**PF3D7_1015200.2, cysteine--tRNA ligase, Plasmodium falciparum**

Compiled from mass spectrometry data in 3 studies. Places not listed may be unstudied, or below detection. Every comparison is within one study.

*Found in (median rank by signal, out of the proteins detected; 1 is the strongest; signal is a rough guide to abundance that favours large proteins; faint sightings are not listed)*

  asexual blood stage (Plasmodium falciparum with Homo sapiens)  rank 440 of 5900 (1 study)
  cultured cells  rank 540 of 3500 (1 study)
  gametocytes  rank 2100 of 4300 (1 study)